## Chlorocebus sabaeus DNAJB12 – DnaJ heat shock protein family (Hsp40) member B12

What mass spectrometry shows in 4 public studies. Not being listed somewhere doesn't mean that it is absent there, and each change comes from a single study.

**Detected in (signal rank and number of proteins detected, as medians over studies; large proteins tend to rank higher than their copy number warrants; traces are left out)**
- Vero E6 cells  no. 1100 of 5100 (2 studies, 470 to 1800)
- Vero E6 cells (Chlorocebus sabaeus with Severe acute respiratory syndrome coronavirus 2)  no. 1700 of 4400 (3 studies, 700 to 3000)
- COS-7 cells  no. 4500 of 7900 (1 study)